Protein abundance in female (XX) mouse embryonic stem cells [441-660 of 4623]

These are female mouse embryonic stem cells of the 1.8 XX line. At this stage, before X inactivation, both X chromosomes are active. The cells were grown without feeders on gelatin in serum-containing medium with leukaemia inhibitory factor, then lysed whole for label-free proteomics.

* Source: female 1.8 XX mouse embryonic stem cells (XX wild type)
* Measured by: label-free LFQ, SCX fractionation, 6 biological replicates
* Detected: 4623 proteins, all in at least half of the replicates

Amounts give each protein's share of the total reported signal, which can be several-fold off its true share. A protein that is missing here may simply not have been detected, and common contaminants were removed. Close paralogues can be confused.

gene	amount (%)	found in
Srsf2	0.04	6/6
Sf3a1	0.04	6/6
Cbx3	0.04	6/6
Snrpd3	0.039	6/6
Eif3g	0.039	6/6
Sae1	0.039	6/6
Mthfd1l	0.039	6/6
Atxn10	0.039	6/6
Sugt1	0.039	6/6
Ddx17	0.039	6/6
Rpl37a	0.038	6/6
Cdk1	0.038	6/6
Trip12	0.038	6/6
Ilf3	0.038	6/6
Farsb	0.038	6/6
Elavl1	0.038	6/6
Psma4	0.037	6/6
Ogt	0.037	6/6
Tmpo	0.037	6/6
Smarca5	0.037	6/6
Ahsa1	0.037	6/6
Rtcb	0.037	6/6
Nono	0.037	6/6
Tfrc	0.037	6/6
Eif2a	0.037	6/6
Psma1	0.037	6/6
Snrpd2	0.036	6/6
Api5	0.036	6/6
Ddx6	0.036	6/6
Uchl1	0.036	6/6
Nampt	0.036	6/6
Ak2	0.036	6/6
Ncapd2	0.036	6/6
Nme1	0.035	6/6
Trap1	0.035	6/6
Psmd2	0.035	6/6
Fdps	0.035	6/6
Uqcrc2	0.035	6/6
Rab7a	0.035	6/6
Arf1/Arf3/Arf2	0.035	6/6
Sf3b2	0.035	6/6
Hsd17b10	0.035	6/6
Hnrnph1	0.035	6/6
Atp5pd	0.034	6/6
Pfkp	0.034	6/6
Slc25a4	0.034	6/6
Nsfl1c	0.034	6/6
Cth	0.034	6/6
Psma3	0.034	6/6
Upf1	0.034	6/6
Rrm1	0.034	6/6
Rbbp7	0.034	6/6
Csnk2a1	0.033	6/6
Ap2b1	0.033	6/6
Actn1	0.033	6/6
Psmd3	0.033	6/6
Hdlbp	0.033	6/6
Shmt1	0.033	6/6
Dnaja1	0.033	6/6
Copa	0.033	6/6
Smc2	0.033	6/6
Mki67	0.033	6/6
Ezr	0.032	6/6
Ipo7	0.032	6/6
Fscn1	0.032	6/6
Uqcrc1	0.032	6/6
Fkbp3	0.032	6/6
Sarnp	0.032	6/6
Xpnpep1	0.032	6/6
Sdha	0.032	6/6
Eif3f	0.032	6/6
Rab1a	0.032	6/6
Eif1	0.032	6/6
Ddx47	0.031	6/6
Ddx39b	0.031	6/6
Myh10	0.031	6/6
Fabp3	0.031	6/6
Septin11	0.031	6/6
Psmd13	0.031	6/6
Cdc37	0.031	6/6
Usp14	0.031	6/6
Nolc1	0.031	6/6
Prdm16	0.031	6/6
Rbm39	0.031	6/6
Gspt1	0.031	6/6
Aifm1	0.031	6/6
Tagln2	0.031	6/6
Eif4b	0.031	6/6
Rps27	0.03	6/6
Prpf19	0.03	6/6
Gpd2	0.03	6/6
Farsa	0.03	6/6
Map3k19	0.03	5/6
Pfas	0.03	6/6
Ehd1	0.03	6/6
Vcl	0.03	6/6
Psmc4	0.03	6/6
Gnl3	0.03	6/6
Srsf6	0.03	6/6
Copg1	0.03	6/6
Plaa	0.03	6/6
Psap	0.029	6/6
Mapk1	0.029	6/6
Capzb	0.029	6/6
Eif4g2	0.029	6/6
Ybx3	0.029	6/6
Immt	0.029	6/6
Eif4e	0.029	6/6
Atp5f1c	0.029	6/6
Dkc1	0.029	6/6
Smarcc1	0.029	6/6
Tubb3	0.029	6/6
Uchl3/Uchl4	0.028	6/6
Utp20	0.028	6/6
Npepps	0.028	6/6
Acp6	0.028	6/6
Ddx46	0.028	6/6
Hint1	0.028	6/6
Wdr1	0.028	6/6
Hnrnpul2	0.028	6/6
Numa1	0.028	6/6
Ubap2l	0.028	6/6
Naa15	0.028	6/6
Rpa1	0.027	6/6
Ppm1g	0.027	6/6
Mdn1	0.027	6/6
Timm13	0.027	6/6
Eif3j1/Eif3j2	0.027	6/6
Rpl34	0.027	6/6
Prrc2c	0.027	6/6
Rad23b	0.027	6/6
Utf1	0.027	6/6
Psmd8	0.027	6/6
Dut	0.027	6/6
Nap1l4	0.027	6/6
Esrrb	0.027	6/6
Idh1	0.027	6/6
Dnajc7	0.027	6/6
Pabpc4	0.027	6/6
Nup93	0.027	6/6
Skp1	0.027	6/6
Rtn4	0.027	6/6
Dis3	0.027	6/6
Cops4	0.027	6/6
Actr3	0.026	6/6
Etfb	0.026	6/6
Tpp2	0.026	6/6
Acot9/Acot10	0.026	6/6
Nsf	0.026	6/6
Tdh	0.026	6/6
Ywhah	0.026	6/6
Txnrd1	0.026	6/6
Ilf2	0.026	6/6
Igf2bp3	0.026	6/6
Snx2	0.026	6/6
Eif5b	0.026	6/6
Dppa5a/Dppa5b	0.026	6/6
Vdac3	0.026	6/6
Dusp9	0.026	6/6
Dek	0.026	6/6
Cdv3	0.026	6/6
Magoh/Magohb	0.026	6/6
Drg1	0.026	6/6
Gfpt2	0.025	6/6
Cbx5	0.025	6/6
Ubtf	0.025	6/6
Ckap5	0.025	6/6
Wars1	0.025	6/6
Rpn2	0.025	6/6
Nmt1	0.025	6/6
U2af1	0.025	6/6
Aimp2	0.025	6/6
Anxa6	0.025	6/6
Snrpf	0.025	6/6
Snrpa1	0.025	6/6
Gtpbp4	0.025	6/6
Rbm8a	0.025	6/6
Sf3a3	0.025	6/6
Smc1a	0.024	6/6
Pfdn2	0.024	6/6
Get3	0.024	6/6
Znrd2	0.024	6/6
Hnrnpdl	0.024	6/6
Rrp12	0.024	6/6
Atp6v1a	0.024	6/6
Psmd6	0.024	6/6
Serpinb6c	0.024	6/6
Mapre1	0.024	6/6
Spr	0.024	6/6
C1qbp	0.024	6/6
Cap1	0.024	6/6
Hmgcs1	0.024	6/6
Pdap1	0.024	6/6
Hadha	0.024	6/6
Slc2a3	0.024	6/6
Pgrmc1	0.024	6/6
Kif5b	0.024	6/6
Pabpn1	0.024	6/6
Cdc42	0.024	6/6
Sod2	0.024	6/6
Srrt	0.024	6/6
Atxn2l	0.024	6/6
Cdc5l	0.024	6/6
Dbi	0.024	6/6
Lamc1	0.024	6/6
Elp1	0.023	6/6
Pes1	0.023	6/6
Tubb6	0.023	6/6
Ube2i	0.023	6/6
Sall4	0.023	6/6
Ganab	0.023	6/6
Top1	0.023	6/6
Tuba1c	0.023	6/6
S100a11	0.023	6/6
Bzw1	0.023	6/6
Cnbp	0.023	6/6
Aimp1	0.023	6/6
Afg2a	0.023	6/6
Prmt5	0.023	6/6
Tcof1	0.022	6/6